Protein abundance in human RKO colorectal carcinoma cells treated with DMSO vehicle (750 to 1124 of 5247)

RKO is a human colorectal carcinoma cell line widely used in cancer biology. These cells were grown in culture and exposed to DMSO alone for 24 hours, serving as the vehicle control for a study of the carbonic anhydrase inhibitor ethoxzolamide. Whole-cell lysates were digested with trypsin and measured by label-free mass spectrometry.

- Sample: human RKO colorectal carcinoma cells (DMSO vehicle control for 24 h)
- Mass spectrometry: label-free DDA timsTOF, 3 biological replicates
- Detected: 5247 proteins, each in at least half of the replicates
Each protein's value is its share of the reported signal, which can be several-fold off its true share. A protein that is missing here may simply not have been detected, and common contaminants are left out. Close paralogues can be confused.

750. RHOA (Transforming protein RhoA)	0.026%
751. SNAP23 (Synaptosomal-associated protein 23)	0.026%
752. PDS5B (Sister chromatid cohesion protein PDS5 homolog B)	0.026%
753. SEPTIN9 (Septin-9)	0.026%
754. DDX19A (ATP-dependent RNA helicase DDX19A)	0.026%
755. MDC1 (Mediator of DNA damage checkpoint protein 1)	0.026%
756. NUDCD1 (NudC domain-containing protein 1)	0.026%
757. GOLGA3 (Golgin subfamily A member 3)	0.026%
758. SBDS (Ribosome maturation protein SBDS)	0.026%
759. RNF40 (E3 ubiquitin-protein ligase BRE1B)	0.026%
760. PPM1G (Protein phosphatase 1G)	0.026%
761. MYL6 (Myosin light polypeptide 6)	0.026%
762. RNH1 (Ribonuclease inhibitor)	0.026%
763. DNTTIP2 (Deoxynucleotidyltransferase terminal-interacting protein 2)	0.026%
764. SNW1 (SNW domain-containing protein 1)	0.026%
765. TSFM (Elongation factor Ts, mitochondrial)	0.026%
766. OAT (Ornithine aminotransferase, mitochondrial)	0.025%
767. C9orf78 (Splicing factor C9orf78)	0.025%
768. NOMO1 (BOS complex subunit NOMO1)	0.025%
769. PITPNB (Phosphatidylinositol transfer protein beta isoform)	0.025%
770. APMAP (Adipocyte plasma membrane-associated protein)	0.025%
771. NOC3L (Nucleolar complex protein 3 homolog)	0.025%
772. RAB11B (Ras-related protein Rab-11B)	0.025%
773. ELAVL1 (ELAV-like protein 1)	0.025%
774. POLA1 (DNA polymerase alpha catalytic subunit)	0.025%
775. PSMD4 (26S proteasome non-ATPase regulatory subunit 4)	0.025%
776. SMU1 (WD40 repeat-containing protein SMU1)	0.025%
777. NOC2L (Nucleolar complex protein 2 homolog)	0.025%
778. H1-10 (Histone H1.10)	0.025%
779. EIF3I (Eukaryotic translation initiation factor 3 subunit I)	0.025%
780. EIF6 (Eukaryotic translation initiation factor 6)	0.025%
781. ANP32B (Acidic leucine-rich nuclear phosphoprotein 32 family member B)	0.025%
782. ELAC2 (Zinc phosphodiesterase ELAC protein 2)	0.025%
783. CLPB (Mitochondrial disaggregase)	0.025%
784. CNDP2 (Cytosolic non-specific dipeptidase)	0.025%
785. DNM2 (Dynamin-2)	0.025%
786. GTF3C4 (General transcription factor 3C polypeptide 4)	0.025%
787. SUPT5H (Transcription elongation factor SPT5)	0.025%
788. RPLP2 (Large ribosomal subunit protein P2)	0.025%
789. ACSL4 (Long-chain-fatty-acid--CoA ligase 4)	0.025%
790. AKR1A1 (Aldo-keto reductase family 1 member A1)	0.025%
791. DYNC1LI1 (Cytoplasmic dynein 1 light intermediate chain 1)	0.025%
792. ECHS1 (Enoyl-CoA hydratase, mitochondrial)	0.025%
793. GNPDA1 (Glucosamine-6-phosphate deaminase 1)	0.025%
794. BZW2 (eIF5-mimic protein 1)	0.025%
795. SMCHD1 (Structural maintenance of chromosomes flexible hinge domain-containing protein 1)	0.025%
796. NCAPD2 (Condensin complex subunit 1)	0.024%
797. SNRPA1 (U2 small nuclear ribonucleoprotein A')	0.024%
798. TWF1 (Twinfilin-1)	0.024%
799. ACTR1A (Alpha-centractin)	0.024%
800. DDX27 (Probable ATP-dependent RNA helicase DDX27)	0.024%
801. BZW1 (eIF5-mimic protein 2)	0.024%
802. CAPRIN1 (Caprin-1)	0.024%
803. GSN (Gelsolin)	0.024%
804. PDHA1 (Pyruvate dehydrogenase E1 component subunit alpha, somatic form, mitochondrial)	0.024%
805. SRP14 (Signal recognition particle 14 kDa protein)	0.024%
806. RPS21 (Small ribosomal subunit protein eS21)	0.024%
807. ATL3 (Atlastin-3)	0.024%
808. RBM8A (RNA-binding protein 8A)	0.024%
809. CCDC86 (Coiled-coil domain-containing protein 86)	0.024%
810. PRRC2A (Protein PRRC2A)	0.024%
811. YWHAH (14-3-3 protein eta)	0.024%
812. DNAJC2 (DnaJ homolog subfamily C member 2)	0.024%
813. PSMC6 (26S proteasome regulatory subunit 10B)	0.024%
814. PTK2 (Focal adhesion kinase 1)	0.024%
815. TJP1 (Tight junction protein 1)	0.024%
816. MAGOHB (Protein mago nashi homolog 2)	0.024%
817. MAPK3 (Mitogen-activated protein kinase 3)	0.024%
818. TXLNA (Alpha-taxilin)	0.024%
819. ACO1 (Cytoplasmic aconitate hydratase)	0.024%
820. SRSF4 (Serine/arginine-rich splicing factor 4)	0.024%
821. NANS (N-acetylneuraminate-9-phosphate synthase)	0.024%
822. NSFL1C (NSFL1 cofactor p47)	0.024%
823. PSMA5 (Proteasome subunit alpha type-5)	0.024%
824. PELP1 (Proline-, glutamic acid- and leucine-rich protein 1)	0.024%
825. RANBP1 (Ran-specific GTPase-activating protein)	0.024%
826. SNRPA (U1 small nuclear ribonucleoprotein A)	0.024%
827. GIGYF2 (GRB10-interacting GYF protein 2)	0.023%
828. APEH (Acylamino-acid-releasing enzyme)	0.023%
829. QDPR (Dihydropteridine reductase)	0.023%
830. SET (Protein SET)	0.023%
831. RBBP4 (Histone-binding protein RBBP4)	0.023%
832. PRPF40A (Pre-mRNA-processing factor 40 homolog A)	0.023%
833. CPNE1 (Copine-1)	0.023%
834. PRKCSH (Glucosidase 2 subunit beta)	0.023%
835. PPP1R18 (Phostensin)	0.023%
836. EIF1AX (Eukaryotic translation initiation factor 1A, X-chromosomal)	0.023%
837. THOP1 (Thimet oligopeptidase)	0.023%
838. NOP14 (Nucleolar protein 14)	0.023%
839. SF3A3 (Splicing factor 3A subunit 3)	0.023%
840. DPYSL2 (Dihydropyrimidinase-related protein 2)	0.023%
841. NCBP1 (Nuclear cap-binding protein subunit 1)	0.023%
842. SRP68 (Signal recognition particle subunit SRP68)	0.023%
843. FDXR (NADPH:adrenodoxin oxidoreductase, mitochondrial)	0.023%
844. CD2AP (CD2-associated protein)	0.023%
845. UTP15 (U3 small nucleolar RNA-associated protein 15 homolog)	0.023%
846. ATP6V1C1 (V-type proton ATPase subunit C 1)	0.023%
847. TSR1 (Pre-rRNA-processing protein TSR1 homolog)	0.023%
848. FARSA (Phenylalanine--tRNA ligase alpha subunit)	0.023%
849. TXN (Thioredoxin)	0.023%
850. LARP4B (La-related protein 4B)	0.023%
851. CNN3 (Calponin-3)	0.023%
852. SRP72 (Signal recognition particle subunit SRP72)	0.022%
853. RPL22 (Large ribosomal subunit protein eL22)	0.022%
854. TTLL12 (Tubulin--tyrosine ligase-like protein 12)	0.022%
855. NHP2 (H/ACA ribonucleoprotein complex subunit 2)	0.022%
856. AHCTF1 (Protein ELYS)	0.022%
857. USP10 (Ubiquitin carboxyl-terminal hydrolase 10)	0.022%
858. SPRY4 (Protein sprouty homolog 4)	0.022%
859. ESF1 (ESF1 homolog)	0.022%
860. NUDT5 (ADP-sugar pyrophosphatase)	0.022%
861. PHIP (PH-interacting protein)	0.022%
862. GOT1 (Aspartate aminotransferase, cytoplasmic)	0.022%
863. G3BP2 (Ras GTPase-activating protein-binding protein 2)	0.022%
864. CLPX (ATP-dependent clpX-like chaperone, mitochondrial)	0.022%
865. COTL1 (Coactosin-like protein)	0.022%
866. ACTL6A (Actin-like protein 6A)	0.022%
867. PTPA (Serine/threonine-protein phosphatase 2A activator)	0.022%
868. RRM2 (Ribonucleoside-diphosphate reductase subunit M2)	0.022%
869. ZC3H14 (Zinc finger CCCH domain-containing protein 14)	0.022%
870. RTF1 (RNA polymerase-associated protein RTF1 homolog)	0.022%
871. DDOST (Dolichyl-diphosphooligosaccharide--protein glycosyltransferase 48 kDa subunit)	0.022%
872. DNAJA2 (DnaJ homolog subfamily A member 2)	0.022%
873. RO60 (RNA-binding protein RO60)	0.022%
874. SARS1 (Serine--tRNA ligase, cytoplasmic)	0.022%
875. CELF1 (CUGBP Elav-like family member 1)	0.022%
876. SUPT6H (Transcription elongation factor SPT6)	0.022%
877. FEN1 (Flap endonuclease 1)	0.022%
878. SEC61A1 (Protein transport protein Sec61 subunit alpha isoform 1)	0.022%
879. NDUFS1 (NADH-ubiquinone oxidoreductase 75 kDa subunit, mitochondrial)	0.022%
880. CUL1 (Cullin-1)	0.022%
881. CHCHD3 (MICOS complex subunit MIC19)	0.022%
882. SLIRP (SRA stem-loop-interacting RNA-binding protein, mitochondrial)	0.021%
883. RAD23B (UV excision repair protein RAD23 homolog B)	0.021%
884. DBNL (Drebrin-like protein)	0.021%
885. UMPS (Uridine 5'-monophosphate synthase)	0.021%
886. RBM10 (RNA-binding protein 10)	0.021%
887. UBXN1 (UBX domain-containing protein 1)	0.021%
888. THNSL1 (Threonine synthase-like 1)	0.021%
889. NUP210 (Nuclear pore membrane glycoprotein 210)	0.021%
890. PPAT (Amidophosphoribosyltransferase)	0.021%
891. TRIP12 (E3 ubiquitin-protein ligase TRIP12)	0.021%
892. ASCC3 (Activating signal cointegrator 1 complex subunit 3)	0.021%
893. PLOD3 (Multifunctional procollagen lysine hydroxylase and glycosyltransferase LH3)	0.021%
894. UQCRC1 (Cytochrome b-c1 complex subunit 1, mitochondrial)	0.021%
895. TOMM40 (Mitochondrial import receptor subunit TOM40 homolog)	0.021%
896. HSDL2 (Hydroxysteroid dehydrogenase-like protein 2)	0.021%
897. BAZ1A (Bromodomain adjacent to zinc finger domain protein 1A)	0.021%
898. RRP9 (U3 small nucleolar RNA-interacting protein 2)	0.021%
899. POLR1A (DNA-directed RNA polymerase I subunit RPA1)	0.021%
900. GLRX3 (Glutaredoxin-3)	0.021%
901. DNAJC8 (DnaJ homolog subfamily C member 8)	0.021%
902. DNAJC7 (DnaJ homolog subfamily C member 7)	0.021%
903. SLC25A11 (Mitochondrial 2-oxoglutarate/malate carrier protein)	0.021%
904. EFHD2 (EF-hand domain-containing protein D2)	0.021%
905. ADNP (Activity-dependent neuroprotector homeobox protein)	0.021%
906. USP9X (Ubiquitin carboxyl-terminal hydrolase 9X)	0.021%
907. NUP54 (Nucleoporin p54)	0.021%
908. MRTO4 (mRNA turnover protein 4 homolog)	0.021%
909. EML4 (Echinoderm microtubule-associated protein-like 4)	0.02%
910. DUT (Deoxyuridine 5'-triphosphate nucleotidohydrolase, mitochondrial)	0.02%
911. RAB3GAP2 (Rab3 GTPase-activating protein non-catalytic subunit)	0.02%
912. SURF6 (Surfeit locus protein 6)	0.02%
913. PDE12 (2',5'-phosphodiesterase 12)	0.02%
914. ERO1A (ERO1-like protein alpha)	0.02%
915. PCNP (PEST proteolytic signal-containing nuclear protein)	0.02%
916. NXF1 (Nuclear RNA export factor 1)	0.02%
917. HM13 (Signal peptide peptidase)	0.02%
918. PITRM1 (Presequence protease, mitochondrial)	0.02%
919. BAG2 (BAG family molecular chaperone regulator 2)	0.02%
920. DIDO1 (Death-inducer obliterator 1)	0.02%
921. AGPS (Alkyldihydroxyacetonephosphate synthase, peroxisomal)	0.02%
922. PSMB6 (Proteasome subunit beta type-6)	0.02%
923. ACADM (Medium-chain specific acyl-CoA dehydrogenase, mitochondrial)	0.02%
924. RPS12 (Small ribosomal subunit protein eS12)	0.02%
925. IPO9 (Importin-9)	0.02%
926. OCIAD2 (OCIA domain-containing protein 2)	0.02%
927. HNRNPA0 (Heterogeneous nuclear ribonucleoprotein A0)	0.02%
928. GLOD4 (Glyoxalase domain-containing protein 4)	0.02%
929. PPME1 (Protein phosphatase methylesterase 1)	0.02%
930. PSME1 (Proteasome activator complex subunit 1)	0.02%
931. OSBP (Oxysterol-binding protein 1)	0.02%
932. NKRF (NF-kappa-B-repressing factor)	0.02%
933. FKBP5 (Peptidyl-prolyl cis-trans isomerase FKBP5)	0.02%
934. STK4 (Serine/threonine-protein kinase 4)	0.02%
935. SF3A2 (Splicing factor 3A subunit 2)	0.02%
936. PABPN1 (Polyadenylate-binding protein 2)	0.02%
937. CDC73 (Parafibromin)	0.02%
938. CHTOP (Chromatin target of PRMT1 protein)	0.02%
939. SDHA (Succinate dehydrogenase [ubiquinone] flavoprotein subunit, mitochondrial)	0.02%
940. TWF2 (Twinfilin-2)	0.02%
941. TP53BP1 (TP53-binding protein 1)	0.02%
942. CCDC124 (Coiled-coil domain-containing protein 124)	0.02%
943. DDX56 (Probable ATP-dependent RNA helicase DDX56)	0.02%
944. SLK (STE20-like serine/threonine-protein kinase)	0.02%
945. UBE2V1 (Ubiquitin-conjugating enzyme E2 variant 1)	0.02%
946. PRMT5 (Protein arginine N-methyltransferase 5)	0.02%
947. SAFB2 (Scaffold attachment factor B2)	0.02%
948. SRP54 (Signal recognition particle subunit SRP54)	0.02%
949. FAM98B (Protein FAM98B)	0.02%
950. KIFC1 (Kinesin-like protein KIFC1)	0.02%
951. WDR46 (WD repeat-containing protein 46)	0.02%
952. TUBA1A (Tubulin alpha-1A chain)	0.02%
953. EEF1B2 (Elongation factor 1-beta)	0.02%
954. XPO5 (Exportin-5)	0.02%
955. RFC2 (Replication factor C subunit 2)	0.02%
956. ARHGEF2 (Rho guanine nucleotide exchange factor 2)	0.02%
957. PLRG1 (Pleiotropic regulator 1)	0.02%
958. WDR12 (Ribosome biogenesis protein WDR12)	0.019%
959. MCCC2 (Methylcrotonoyl-CoA carboxylase beta chain, mitochondrial)	0.019%
960. GRPEL1 (GrpE protein homolog 1, mitochondrial)	0.019%
961. UGP2 (UTP--glucose-1-phosphate uridylyltransferase)	0.019%
962. SMARCC2 (SWI/SNF complex subunit SMARCC2)	0.019%
963. RELA (Transcription factor p65)	0.019%
964. EWSR1 (RNA-binding protein EWS)	0.019%
965. ECH1 (Delta(3,5)-Delta(2,4)-dienoyl-CoA isomerase, mitochondrial)	0.019%
966. MYO9B (Unconventional myosin-IXb)	0.019%
967. TXLNG (Gamma-taxilin)	0.019%
968. YTHDF2 (YTH domain-containing family protein 2)	0.019%
969. PAPSS1 (Bifunctional 3'-phosphoadenosine 5'-phosphosulfate synthase 1)	0.019%
970. HECTD1 (E3 ubiquitin-protein ligase HECTD1)	0.019%
971. BAG6 (Large proline-rich protein BAG6)	0.019%
972. CTSD (Cathepsin D)	0.019%
973. MOV10 (Helicase MOV-10)	0.019%
974. NUP50 (Nuclear pore complex protein Nup50)	0.019%
975. DAZAP1 (DAZ-associated protein 1)	0.019%
976. CHERP (Calcium homeostasis endoplasmic reticulum protein)	0.019%
977. MAP2K3 (Dual specificity mitogen-activated protein kinase kinase 3)	0.019%
978. PLCG1 (1-phosphatidylinositol 4,5-bisphosphate phosphodiesterase gamma-1)	0.019%
979. RBM17 (Splicing factor 45)	0.019%
980. FASTKD5 (FAST kinase domain-containing protein 5, mitochondrial)	0.019%
981. CNP (2',3'-cyclic-nucleotide 3'-phosphodiesterase)	0.019%
982. EIF4E (Eukaryotic translation initiation factor 4E)	0.019%
983. NME1 (Nucleoside diphosphate kinase A)	0.019%
984. ELP1 (Elongator complex protein 1)	0.019%
985. SPTBN2 (Spectrin beta chain, non-erythrocytic 2)	0.019%
986. AP2A1 (AP-2 complex subunit alpha-1)	0.019%
987. SRRM1 (Serine/arginine repetitive matrix protein 1)	0.019%
988. ZC3H18 (Zinc finger CCCH domain-containing protein 18)	0.019%
989. PAPOLA (Poly(A) polymerase alpha)	0.019%
990. TCERG1 (Transcription elongation regulator 1)	0.019%
991. TRMT10C (tRNA methyltransferase 10 homolog C)	0.019%
992. SRFBP1 (Serum response factor-binding protein 1)	0.019%
993. CDV3 (Protein CDV3 homolog)	0.019%
994. HDGF (Hepatoma-derived growth factor)	0.019%
995. ANXA7 (Annexin A7)	0.019%
996. IMPA1 (Inositol monophosphatase 1)	0.019%
997. UBTF (Nucleolar transcription factor 1)	0.019%
998. REXO4 (RNA exonuclease 4)	0.019%
999. GNL2 (Nucleolar GTP-binding protein 2)	0.019%
1000. MIPEP (Mitochondrial intermediate peptidase)	0.019%
1001. TTF2 (Transcription termination factor 2)	0.019%
1002. EMD (Emerin)	0.019%
1003. NAPRT (Nicotinate phosphoribosyltransferase)	0.019%
1004. PLCB3 (1-phosphatidylinositol 4,5-bisphosphate phosphodiesterase beta-3)	0.019%
1005. BYSL (Bystin)	0.019%
1006. WDR5 (WD repeat-containing protein 5)	0.018%
1007. SRPK1 (SRSF protein kinase 1)	0.018%
1008. S100A13 (Protein S100-A13)	0.018%
1009. HNRNPH3 (Heterogeneous nuclear ribonucleoprotein H3)	0.018%
1010. DIAPH1 (Protein diaphanous homolog 1)	0.018%
1011. ERLIN2 (Erlin-2)	0.018%
1012. MYO1C (Unconventional myosin-Ic)	0.018%
1013. GNAI2 (Guanine nucleotide-binding protein G(i) subunit alpha-2)	0.018%
1014. LRBA (Lipopolysaccharide-responsive and beige-like anchor protein)	0.018%
1015. RBM15 (RNA-binding protein 15)	0.018%
1016. CC2D1A (Coiled-coil and C2 domain-containing protein 1A)	0.018%
1017. PRKAR2A (cAMP-dependent protein kinase type II-alpha regulatory subunit)	0.018%
1018. LAMB3 (Laminin subunit beta-3)	0.018%
1019. ZBTB21 (Zinc finger and BTB domain-containing protein 21)	0.018%
1020. AGO2 (Protein argonaute-2)	0.018%
1021. RBM26 (RNA-binding protein 26)	0.018%
1022. DIMT1 (Dimethyladenosine transferase)	0.018%
1023. RFC4 (Replication factor C subunit 4)	0.018%
1024. SCRIB (Protein scribble homolog)	0.018%
1025. PSMB3 (Proteasome subunit beta type-3)	0.018%
1026. OGFR (Opioid growth factor receptor)	0.018%
1027. EXOSC8 (Exosome complex component RRP43)	0.018%
1028. LIMA1 (LIM domain and actin-binding protein 1)	0.018%
1029. RANBP6 (Ran-binding protein 6)	0.018%
1030. WDR36 (WD repeat-containing protein 36)	0.018%
1031. SAMHD1 (Deoxynucleoside triphosphate triphosphohydrolase SAMHD1)	0.018%
1032. MGST1 (Microsomal glutathione S-transferase 1)	0.018%
1033. STMN1 (Stathmin)	0.018%
1034. NAA10 (N-alpha-acetyltransferase 10)	0.018%
1035. RBM4 (RNA-binding protein 4)	0.018%
1036. DDX50 (ATP-dependent RNA helicase DDX50)	0.018%
1037. SNRNP40 (U5 small nuclear ribonucleoprotein 40 kDa protein)	0.018%
1038. BAX (Apoptosis regulator BAX)	0.018%
1039. AIMP2 (Aminoacyl tRNA synthase complex-interacting multifunctional protein 2)	0.018%
1040. ATP6V1A (V-type proton ATPase catalytic subunit A)	0.018%
1041. SPCS2 (Signal peptidase complex subunit 2)	0.018%
1042. CAPN1 (Calpain-1 catalytic subunit)	0.018%
1043. SEC23A (Protein transport protein Sec23A)	0.018%
1044. ALDH1B1 (Aldehyde dehydrogenase X, mitochondrial)	0.018%
1045. PMPCA (Mitochondrial-processing peptidase subunit alpha)	0.018%
1046. UBE2L3 (Ubiquitin-conjugating enzyme E2 L3)	0.018%
1047. TARDBP (TAR DNA-binding protein 43)	0.018%
1048. NUP133 (Nuclear pore complex protein Nup133)	0.018%
1049. BMS1 (Ribosome biogenesis protein BMS1 homolog)	0.018%
1050. SFXN1 (Sideroflexin-1)	0.018%
1051. TRIM25 (E3 ubiquitin/ISG15 ligase TRIM25)	0.018%
1052. STAU2 (Double-stranded RNA-binding protein Staufen homolog 2)	0.018%
1053. CCDC47 (PAT complex subunit CCDC47)	0.018%
1054. GFM1 (Elongation factor G, mitochondrial)	0.018%
1055. FLOT1 (Flotillin-1)	0.017%
1056. HSPA14 (Heat shock 70 kDa protein 14)	0.017%
1057. GNL1 (Guanine nucleotide-binding protein-like 1)	0.017%
1058. RPL38 (Large ribosomal subunit protein eL38)	0.017%
1059. SEC62 (Translocation protein SEC62)	0.017%
1060. SIN3A (Paired amphipathic helix protein Sin3a)	0.017%
1061. ARHGEF1 (Rho guanine nucleotide exchange factor 1)	0.017%
1062. NIT2 (Omega-amidase NIT2)	0.017%
1063. NCKAP1 (Nck-associated protein 1)	0.017%
1064. IGF2BP3 (Insulin-like growth factor 2 mRNA-binding protein 3)	0.017%
1065. ACOT9 (Acyl-coenzyme A thioesterase 9, mitochondrial)	0.017%
1066. ERP44 (Endoplasmic reticulum resident protein 44)	0.017%
1067. SNX3 (Sorting nexin-3)	0.017%
1068. AGK (Acylglycerol kinase, mitochondrial)	0.017%
1069. PFDN2 (Prefoldin subunit 2)	0.017%
1070. GFUS (GDP-L-fucose synthase)	0.017%
1071. LIG3 (DNA ligase 3)	0.017%
1072. VCPIP1 (Deubiquitinating protein VCPIP1)	0.017%
1073. RPA1 (Replication protein A 70 kDa DNA-binding subunit)	0.017%
1074. SLC25A13 (Electrogenic aspartate/glutamate antiporter SLC25A13, mitochondrial)	0.017%
1075. RHOT2 (Mitochondrial Rho GTPase 2)	0.017%
1076. CISD2 (CDGSH iron-sulfur domain-containing protein 2)	0.017%
1077. CARM1 (Histone-arginine methyltransferase CARM1)	0.017%
1078. SUCLG1 (Succinate--CoA ligase [ADP/GDP-forming] subunit alpha, mitochondrial)	0.017%
1079. RANBP3 (Ran-binding protein 3)	0.017%
1080. BAG3 (BAG family molecular chaperone regulator 3)	0.017%
1081. TXNRD1 (Thioredoxin reductase 1, cytoplasmic)	0.017%
1082. CARS1 (Cysteine--tRNA ligase, cytoplasmic)	0.017%
1083. RNF20 (E3 ubiquitin-protein ligase BRE1A)	0.017%
1084. COLGALT1 (Procollagen galactosyltransferase 1)	0.017%
1085. EIF3F (Eukaryotic translation initiation factor 3 subunit F)	0.017%
1086. SMNDC1 (Survival of motor neuron-related-splicing factor 30)	0.017%
1087. KIF11 (Kinesin-like protein KIF11)	0.017%
1088. PDHB (Pyruvate dehydrogenase E1 component subunit beta, mitochondrial)	0.017%
1089. MYDGF (Myeloid-derived growth factor)	0.017%
1090. CDK12 (Cyclin-dependent kinase 12)	0.017%
1091. VWA8 (von Willebrand factor A domain-containing protein 8)	0.017%
1092. FLII (Protein flightless-1 homolog)	0.017%
1093. HPRT1 (Hypoxanthine-guanine phosphoribosyltransferase)	0.017%
1094. FAF2 (FAS-associated factor 2)	0.017%
1095. MPHOSPH10 (U3 small nucleolar ribonucleoprotein protein MPP10)	0.017%
1096. PGM1 (Phosphoglucomutase-1)	0.017%
1097. SAE1 (SUMO-activating enzyme subunit 1)	0.017%
1098. NUP88 (Nuclear pore complex protein Nup88)	0.017%
1099. KPNA6 (Importin subunit alpha-7)	0.017%
1100. DCK (Deoxycytidine kinase)	0.017%
1101. NCAPH (Condensin complex subunit 2)	0.017%
1102. WDHD1 (WD repeat and HMG-box DNA-binding protein 1)	0.017%
1103. KIF2C (Kinesin-like protein KIF2C)	0.017%
1104. COPS3 (COP9 signalosome complex subunit 3)	0.017%
1105. CORO1B (Coronin-1B)	0.016%
1106. CEBPZ (CCAAT/enhancer-binding protein zeta)	0.016%
1107. LSM4 (U6 snRNA-associated Sm-like protein LSm4)	0.016%
1108. EMC1 (ER membrane protein complex subunit 1)	0.016%
1109. WDR33 (pre-mRNA 3' end processing protein WDR33)	0.016%
1110. NUFIP2 (FMR1-interacting protein NUFIP2)	0.016%
1111. ZYX (Zyxin)	0.016%
1112. TAGLN (Transgelin)	0.016%
1113. DHX16 (Pre-mRNA-splicing factor ATP-dependent RNA helicase DHX16)	0.016%
1114. RB1 (Retinoblastoma-associated protein)	0.016%
1115. IK (Protein Red)	0.016%
1116. ABCF1 (ATP-binding cassette sub-family F member 1)	0.016%
1117. CYB5R3 (NADH-cytochrome b5 reductase 3)	0.016%
1118. ANXA11 (Annexin A11)	0.016%
1119. ZC3H11A (Zinc finger CCCH domain-containing protein 11A)	0.016%
1120. CRKL (Crk-like protein)	0.016%
1121. SSBP1 (Single-stranded DNA-binding protein, mitochondrial)	0.016%
1122. AP2M1 (AP-2 complex subunit mu)	0.016%
1123. BRD3 (Bromodomain-containing protein 3)	0.016%
1124. KDM3B (Lysine-specific demethylase 3B)	0.016%